# Slc6a5, Sodium- and chloride-dependent glycine transporter 2, Mus musculus

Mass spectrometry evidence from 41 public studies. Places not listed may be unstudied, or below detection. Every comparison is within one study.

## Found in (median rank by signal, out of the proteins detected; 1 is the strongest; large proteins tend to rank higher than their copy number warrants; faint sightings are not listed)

- spinal cord | no. 500 of 3300 (6 studies, 210 to 1000)
- brainstem | no. 630 of 5000 (2 studies, 410 to 850)
- brain | no. 2500 of 6000 (17 studies, middle half 2200 to 2900)
- cerebellum | no. 2500 of 6000 (8 studies, middle half 1800 to 3200)
- thalamus | no. 4100 of 8800 (1 study)
- retina | no. 4400 of 7700 (1 study)
- hippocampus | no. 4500 of 6800 (1 study)
- liver | no. 5200 of 8100 (2 studies, 4000 to 6500)
- kidney | no. 7100 of 11000 (1 study)

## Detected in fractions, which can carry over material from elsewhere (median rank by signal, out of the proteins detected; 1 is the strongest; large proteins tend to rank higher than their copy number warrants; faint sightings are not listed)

- brain and spinal cord, myelin | no. 640 of 4400 (1 study)
- brain, membranes | no. 710 of 4300 (2 studies, 580 to 840)
- spinal cord, insoluble fraction | no. 830 of 3800 (1 study)

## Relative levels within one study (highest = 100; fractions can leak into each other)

- brain 100, liver 24, kidney 17
- brain 100, liver 25, kidney 19
- dorsal spinal cord 100, dorsal root ganglion 3
- tectum 100, cerebellum 87, striatum 15, septum 8

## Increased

- 4 weeks vs 1 week of age [brain of C57BL/6J mice]: 3.6× (n=9)

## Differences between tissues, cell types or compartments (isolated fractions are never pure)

- isolated brain endothelial cells vs full brain tissue [Mus musculus]: 78× lower (n=4)
- cerebellum vs hippocampus, males [Mus musculus synaptic membranes]: 4.2× higher (n=4)
- cerebellum vs frontal cortex [Mus musculus]: 19× higher (n=8)
- dorsal spinal cord vs dorsal root ganglia [Mus musculus]: 29× higher (n=6)
- kidney vs brain [Mus musculus]: 6.1× lower (n=2)
- kidney vs brain [Mus musculus]: 5.3× lower (n=2)
- liver vs brain [Mus musculus]: 4.2× lower (n=2)
- liver vs brain [Mus musculus]: 4× lower (n=2)